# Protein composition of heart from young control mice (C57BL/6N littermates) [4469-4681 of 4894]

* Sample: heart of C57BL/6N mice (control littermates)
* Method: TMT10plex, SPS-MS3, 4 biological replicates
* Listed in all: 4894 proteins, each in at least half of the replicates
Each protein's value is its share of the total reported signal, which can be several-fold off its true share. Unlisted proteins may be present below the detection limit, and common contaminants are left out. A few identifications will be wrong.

rank	symbol	accession	name	amount (ppm)
4469	Tmem168	Q91VX9	Transmembrane protein 168	3.8
4470	Egf	P01132	Pro-epidermal growth factor	3.8
4471	Katnal1	Q8K0T4	Katanin p60 ATPase-containing subunit A-like 1	3.8
4472	Crtc2	Q3U182	CREB-regulated transcription coactivator 2	3.8
4473	Rab35	Q6PHN9	Ras-related protein Rab-35	3.8
4474	Inpp5d	Q9ES52	Phosphatidylinositol 3,4,5-trisphosphate 5-phosphatase 1	3.8
4475	Cblb	Q3TTA7	E3 ubiquitin-protein ligase CBL-B	3.8
4476	Stn1	Q8K2X3	CST complex subunit STN1	3.7
4477	Kiaa1328	Q6NZK5	Protein hinderin	3.7
4478	Rbl2	Q64700	Retinoblastoma-like protein 2	3.7
4479	Spata2	Q8K004	Spermatogenesis-associated protein 2	3.7
4480	Pagr1a	Q99L02	PAXIP1-associated glutamate-rich protein 1A	3.7
4481	Dhrsx	Q8VBZ0	Polyprenol dehydrogenase	3.7
4482	D3Ertd751e	Q8BGN2	UPF0462 protein C4orf33 homolog	3.7
4483	Scamp2	Q9ERN0	Secretory carrier-associated membrane protein 2	3.7
4484	Rbmx2	Q8R0F5	RNA-binding motif protein, X-linked 2	3.7
4485	Nup43	P59235	Nucleoporin Nup43	3.7
4486	Dact3	Q0PHV7	Dapper homolog 3	3.7
4487	Irag1	Q9WUX5	Inositol 1,4,5-triphosphate receptor associated 1	3.7
4488	Dcaf1	Q80TR8	DDB1- and CUL4-associated factor 1	3.7
4489	Arid4a	F8VPQ2	AT-rich interactive domain-containing protein 4A	3.7
4490	Ccdc97	Q9DBT3	Coiled-coil domain-containing protein 97	3.7
4491	Ctc1	Q5SUQ9	CST complex subunit CTC1	3.7
4492	Sap30	O88574	Histone deacetylase complex subunit SAP30	3.7
4493	Usp30	Q3UN04	Ubiquitin carboxyl-terminal hydrolase 30	3.7
4494	Wipi2	Q80W47	WD repeat domain phosphoinositide-interacting protein 2	3.6
4495	Rab4b	Q91ZR1	Ras-related protein Rab-4B	3.6
4496	Pnck	Q9QYK9	Calcium/calmodulin-dependent protein kinase type 1B	3.6
4497	Brf1	Q8CFK2	Transcription factor IIIB 90 kDa subunit	3.6
4498	Rbm45	Q8BHN5	RNA-binding protein 45	3.6
4499	Samd1	D3YXK1	Sterile alpha motif domain-containing protein 1	3.6
4500	Hspbp1	Q99P31	Hsp70-binding protein 1	3.6
4501	Ly6c2/Ly6c1	P0CW03	Lymphocyte antigen 6C2	3.6
4502	E2f4	Q8R0K9	Transcription factor E2F4	3.6
4503	Gemin6	Q9CX53	Gem-associated protein 6	3.6
4504	Smn1	P97801	Survival motor neuron protein	3.6
4505	Nckap5l	Q6GQX2	Nck-associated protein 5-like	3.6
4506	Gse1	Q3U3C9	Genetic suppressor element 1	3.6
4507	Abtb2	Q7TQI7	Ankyrin repeat and BTB/POZ domain-containing protein 2	3.6
4508	Mark4	Q8CIP4	MAP/microtubule affinity-regulating kinase 4	3.5
4509	Zfand2b	Q91X58	AN1-type zinc finger protein 2B	3.5
4510	C1qtnf1	Q9QXP7	Complement C1q tumor necrosis factor-related protein 1	3.5
4511	Rab34	A0A140LIX7	RAB34, member RAS oncogene family	3.5
4512	Ddx59	Q9DBN9	Probable ATP-dependent RNA helicase DDX59	3.5
4513	Pex11b	Q9Z210	Peroxisomal membrane protein 11B	3.5
4514	IntS13	Q8QZV7	Integrator complex subunit 13	3.5
4515	Mterf3	Q8R3J4	Transcription termination factor 3, mitochondrial	3.5
4516	Fyn	P39688	Tyrosine-protein kinase Fyn	3.5
4517	Ostm1	Q8BGT0	Osteopetrosis-associated transmembrane protein 1	3.5
4518	Arl6	O88848	ADP-ribosylation factor-like protein 6	3.4
4519	Nmrk1	Q91W63	Nicotinamide riboside kinase 1	3.4
4520	Arap3	Q8R5G7	Arf-GAP with Rho-GAP domain, ANK repeat and PH domain-containing protein 3	3.4
4521	Scgb1a1	Q06318	Uteroglobin	3.4
4522	Grap	Q9CX99	GRB2-related adapter protein	3.4
4523	Zfc3h1	B2RT41	Zinc finger, C3H1-type containing	3.4
4524	Fam168b	Q80XQ8	Myelin-associated neurite-outgrowth inhibitor	3.4
4525	Ighv1-72/Ighv1-62-3	P06328	Ig heavy chain V region 1-72	3.4
4526	Wdr45b	Q9CR39	WD repeat domain phosphoinositide-interacting protein 3	3.4
4527	Pglyrp2	Q8VCS0	N-acetylmuramoyl-L-alanine amidase	3.4
4528	Smarcad1	Q04692	SWI/SNF-related matrix-associated actin-dependent regulator of chromatin subfamily A containing DEAD/H box 1	3.4
4529	Nudt14	Q9D142	Uridine diphosphate glucose pyrophosphatase NUDT14	3.4
4530	Engase	Q8BX80	Cytosolic endo-beta-N-acetylglucosaminidase	3.4
4531	Camk1d	Q8BW96	Calcium/calmodulin-dependent protein kinase type 1D	3.4
4532	Npm3	Q9CPP0	Nucleoplasmin-3	3.3
4533	Zdhhc5	Q8VDZ4	Palmitoyltransferase ZDHHC5	3.3
4534	Actr5	Q80US4	Actin-related protein 5	3.3
4535	Igfbp3	P47878	Insulin-like growth factor-binding protein 3	3.3
4536	Scara5	Q8K299	Scavenger receptor class A member 5	3.3
4537	Lzts2	Q91YU6	Leucine zipper putative tumor suppressor 2	3.3
4538	Clock	O08785	Circadian locomoter output cycles protein kaput	3.3
4539	Elp6	Q8BK75	Elongator complex protein 6	3.3
4540	Tmem201	A2A8U2	Transmembrane protein 201	3.2
4541	Mindy2	Q6PDI6	Ubiquitin carboxyl-terminal hydrolase MINDY-2	3.2
4542	Cep250	Q60952	Centrosome-associated protein CEP250	3.2
4543	Ssh2	Q5SW75	Protein phosphatase Slingshot homolog 2	3.2
4544	Bloc1s3	Q5U5M8	Biogenesis of lysosome-related organelles complex 1 subunit 3	3.2
4545	Cep128	Q8BI22	Centrosomal protein of 128 kDa	3.2
4546	Pop1	Q9D4G5	Processing of precursor 1, ribonuclease P/MRP family, (S. cerevisiae)	3.2
4547	Mblac1	Q8BWY4	Metallo-beta-lactamase domain-containing protein 1	3.2
4548	Mettl1	Q9Z120	tRNA (guanine-N(7)-)-methyltransferase	3.2
4549	Eeig2	Q8BQS4	EEIG family member 2	3.2
4550	Exd2	Q8VEG4	Exonuclease 3'-5' domain-containing protein 2	3.2
4551	Otud3	B1AZ99	OTU domain-containing protein 3	3.2
4552	Pmvk	Q9D1G2	Phosphomevalonate kinase	3.2
4553	Amotl2	Q8K371	Angiomotin-like protein 2	3.2
4554	Ccnt2	Q7TQK0	Cyclin-T2	3.2
4555	Ndc1	Q8VCB1	Nucleoporin NDC1	3.1
4556	Pold4	Q9CWP8	DNA polymerase delta subunit 4	3.1
4557	Trappc2l	Q9JME7	Trafficking protein particle complex subunit 2-like protein	3.1
4558	Cdc23	Q8BGZ4	Cell division cycle protein 23 homolog	3.1
4559	Ncbp1	Q3UYV9	Nuclear cap-binding protein subunit 1	3.1
4560	Tatdn2	B7ZNL9	TatD DNase domain containing 2	3.1
4561	Rwdd2b	Q99M03	RWD domain-containing protein 2B	3.1
4562	Inip	Q3TXT3	SOSS complex subunit C	3.1
4563	Marchf5	Q3KNM2	E3 ubiquitin-protein ligase MARCHF5	3.1
4564	Uck2	Q99PM9	Uridine-cytidine kinase 2	3.1
4565	Nbeal1	E9PYP2	Neurobeachin like 1	3.1
4566	Nup42	Q8CIC2	Nucleoporin NUP42	3.1
4567	Fgf2	P15655	Fibroblast growth factor 2	3.1
4568	Tgfbr3	A0A0R4J097	Transforming growth factor beta receptor type 3	3.1
4569	Dmxl1	Q6PNC0	DmX-like protein 1	3.1
4570	Vps26c	O35075	Vacuolar protein sorting-associated protein 26C	3
4571	Sgf29	Q9DA08	SAGA-associated factor 29	3
4572	Fam135a	Q6NS59	Protein FAM135A	3
4573	Sh2d3c	Q9QZS8	SH2 domain-containing protein 3C	3
4574	Taf8	Q9EQH4	Transcription initiation factor TFIID subunit 8	3
4575	Ogfod3	Q9D136	2-oxoglutarate and iron-dependent oxygenase domain-containing protein 3	3
4576	Mbd1	Q9Z2E2	Methyl-CpG-binding domain protein 1	3
4577	Use1	Q9CQ56	Vesicle transport protein USE1	3
4578	Spp2	Q8K1I3	Secreted phosphoprotein 24	3
4579	Phf1	Q9Z1B8	PHD finger protein 1	3
4580	Trappc6b	Q9D289	Trafficking protein particle complex subunit 6B	3
4581	Wdfy3	Q6VNB8	WD repeat and FYVE domain-containing protein 3	3
4582	Iqsec2	Q5DU25	IQ motif and SEC7 domain-containing protein 2	3
4583	Aasdhppt	Q9CQF6	L-aminoadipate-semialdehyde dehydrogenase-phosphopantetheinyl transferase	3
4584	Gvin1	Q80SU7	Interferon-induced very large GTPase 1	3
4585	Ceacam1/Ceacam2	P31809	Cell adhesion molecule CEACAM1	2.9
4586	Elp5	Q99L85	Elongator complex protein 5	2.9
4587	Gprasp2	Q8BUY8	G-protein coupled receptor-associated sorting protein 2	2.9
4588	Ccdc174	Q3U155	Coiled-coil domain-containing protein 174	2.9
4589	Pitpnc1	Q8K4R4	Cytoplasmic phosphatidylinositol transfer protein 1	2.9
4590	Gpatch4	Q3TFK5	G patch domain-containing protein 4	2.9
4591	Asap3	Q5U464	Arf-GAP with SH3 domain, ANK repeat and PH domain-containing protein 3	2.9
4592	Zmym2	Q9CU65	Zinc finger MYM-type protein 2	2.9
4593	Dnaaf5	B9EJR8	Dynein axonemal assembly factor 5	2.9
4594	Trappc11	B2RXC1	Trafficking protein particle complex subunit 11	2.9
4595	Dyrk1b	Q9Z188	Dual specificity tyrosine-phosphorylation-regulated kinase 1B	2.9
4596	Slc9a1	Q61165	Sodium/hydrogen exchanger 1	2.9
4597	Prim1	P20664	DNA primase small subunit	2.9
4598	Cdk2ap1/Cdk2ap2	O35207	Cyclin-dependent kinase 2-associated protein 1	2.9
4599	Map3k4	O08648	Mitogen-activated protein kinase kinase kinase 4	2.9
4600	Prag1	Q571I4	Inactive tyrosine-protein kinase PRAG1	2.9
4601	Dph7	Q9CYU6	Diphthine methyltransferase	2.8
4602	Ikzf1	Q03267	DNA-binding protein Ikaros	2.8
4603	Derpc	P0CG14	Decreased expression in renal and prostate cancer protein	2.8
4604	Gins3	Q9CY94	DNA replication complex GINS protein PSF3	2.8
4605	Tmem59	Q9QY73	Transmembrane protein 59	2.8
4606	Aldh3a1	P47739	Aldehyde dehydrogenase, dimeric NADP-preferring	2.8
4607	Ccdc69	Q3TCJ8	Coiled-coil domain-containing protein 69	2.8
4608	Ulk2	Q9QY01	Serine/threonine-protein kinase ULK2	2.8
4609	Cds2	Q99L43	Phosphatidate cytidylyltransferase 2	2.8
4610	Plpp7	Q91WB2	Inactive phospholipid phosphatase 7	2.8
4611	Utp6	Q8VCY6	U3 small nucleolar RNA-associated protein 6 homolog	2.8
4612	Plxnd1	Q3UH93	Plexin-D1	2.8
4613	Flt1	P35969	Vascular endothelial growth factor receptor 1	2.7
4614	Ca4	Q64444	Carbonic anhydrase 4	2.7
4615	Ikzf3	O08900	Zinc finger protein Aiolos	2.7
4616	P01843	P01843	Ig lambda-1 chain C region	2.7
4617	Atp6ap1	Q9R1Q9	V-type proton ATPase subunit S1	2.7
4618	Gpbp1	Q6NXH3	Vasculin	2.7
4619	Xpo5	Q924C1	Exportin-5	2.7
4620	Prkcb	P68404	Protein kinase C beta type	2.7
4621	Tpk1	Q9R0M5	Thiamine pyrophosphokinase 1	2.7
4622	Pdlim2	Q8R1G6	PDZ and LIM domain protein 2	2.7
4623	Hmbox1	Q8BJA3	Homeobox-containing protein 1	2.7
4624	Megf6	Q80V70	Multiple epidermal growth factor-like domains protein 6	2.7
4625	Hebp2	Q9WU63	Heme-binding protein 2	2.6
4626	Pik3ca	P42337	Phosphatidylinositol 4,5-bisphosphate 3-kinase catalytic subunit alpha isoform	2.6
4627	Neurl4	Q5NCX5	Neuralized-like protein 4	2.6
4628	Tmem245	B1AZA5	Transmembrane protein 245	2.6
4629	Crybg3	Q80W49	Beta/gamma crystallin domain-containing protein 3	2.6
4630	Rex1bd	Q9CYZ6	Required for excision 1-B domain-containing protein	2.6
4631	Ppp4c	P97470	Serine/threonine-protein phosphatase 4 catalytic subunit	2.6
4632	Nusap1	Q9ERH4	Nucleolar and spindle-associated protein 1	2.6
4633	Saraf	Q8R3Q0	Store-operated calcium entry-associated regulatory factor	2.6
4634	Lipt1	Q8VCM4	Lipoyl amidotransferase LIPT1, mitochondrial	2.6
4635	Map3k2	Q61083	Mitogen-activated protein kinase kinase kinase 2	2.6
4636	Ing2	Q9ESK4	Inhibitor of growth protein 2	2.6
4637	Usp54	Q8BL06	Ubiquitin carboxyl-terminal hydrolase 54	2.6
4638	Xpa	Q64267	DNA repair protein complementing XP-A cells homolog	2.6
4639	Ltbp2	O08999	Latent-transforming growth factor beta-binding protein 2	2.6
4640	Brix1	Q9DCA5	Ribosome biogenesis protein BRX1 homolog	2.5
4641	Myo5a	Q99104	Unconventional myosin-Va	2.5
4642	Orc2	Q60862	Origin recognition complex subunit 2	2.5
4643	Lipt2	Q9D009	Octanoyl-[acyl-carrier-protein]:protein N-octanoyltransferase LIPT2, mitochondrial	2.5
4644	Mien1	Q9CQ86	Migration and invasion enhancer 1	2.5
4645	Yif1b	Q9CX30	Protein YIF1B	2.5
4646	Pank3	Q8R2W9	Pantothenate kinase 3	2.5
4647	Ncaph2	Q8BSP2	Condensin-2 complex subunit H2	2.5
4648	Smarcd1	Q61466	SWI/SNF-related matrix-associated actin-dependent regulator of chromatin subfamily D member 1	2.5
4649	Cnot7	Q60809	CCR4-NOT transcription complex subunit 7	2.5
4650	Dgcr8	Q9EQM6	Microprocessor complex subunit DGCR8	2.5
4651	Pdrg1	P59048	p53 and DNA damage-regulated protein 1	2.5
4652	Haus5	Q9D786	HAUS augmin-like complex subunit 5	2.5
4653	Ncaph	Q8C156	Condensin complex subunit 2	2.5
4654	Aktip	Q64362	AKT-interacting protein	2.4
4655	Usf1	Q61069	Upstream stimulatory factor 1	2.4
4656	Lxn	P70202	Latexin	2.4
4657	Pop4	Q9CR08	Ribonuclease P protein subunit p29	2.4
4658	Idi1	G3XA48	Isopentenyl-diphosphate Delta-isomerase 1	2.4
4659	Baz1a	O88379	Bromodomain adjacent to zinc finger domain protein 1A	2.4
4660	Trub2	Q91WG3	Pseudouridylate synthase TRUB2, mitochondrial	2.4
4661	Myh15	E9Q264	Myosin, heavy chain 15	2.4
4662	Fes	P16879	Tyrosine-protein kinase Fes/Fps	2.4
4663	Col16a1	Q8BLX7	Collagen alpha-1(XVI) chain	2.4
4664	Med11	Q9D8C6	Mediator of RNA polymerase II transcription subunit 11	2.4
4665	Angel2	Q8K1C0	Protein angel homolog 2	2.3
4666	Chgb	P16014	Secretogranin-1	2.3
4667	Tp53inp2	Q8CFU8	Tumor protein p53-inducible nuclear protein 2	2.3
4668	Heca	Q3V1N5	Hdc homolog, cell cycle regulator	2.3
4669	Nf1	Q04690	Neurofibromin	2.3
4670	Cep43	Q66JX5	Centrosomal protein 43	2.3
4671	Med29	Q9DB91	Mediator of RNA polymerase II transcription subunit 29	2.3
4672	Hsdl1	Q8BTX9	Inactive hydroxysteroid dehydrogenase-like protein 1	2.3
4673	Slc4a7	Q8BTY2	Sodium bicarbonate cotransporter 3	2.3
4674	Gprasp1	Q5U4C1	G-protein coupled receptor-associated sorting protein 1	2.3
4675	Ercc6l	Q8BHK9	DNA excision repair protein ERCC-6-like	2.3
4676	Rab3il1	Q8VDV3	Guanine nucleotide exchange factor for Rab-3A	2.3
4677	Arhgef10	Q8C033	Rho guanine nucleotide exchange factor 10	2.3
4678	Plaat3	Q8R3U1	Phospholipase A and acyltransferase 3	2.3
4679	Cfap418	Q3UJP5	Cilia- and flagella-associated protein 418	2.3
4680	Glcci1	Q8K3I9	Glucocorticoid-induced transcript 1 protein	2.3
4681	Dennd6a	Q8BH65	Protein DENND6A	2.3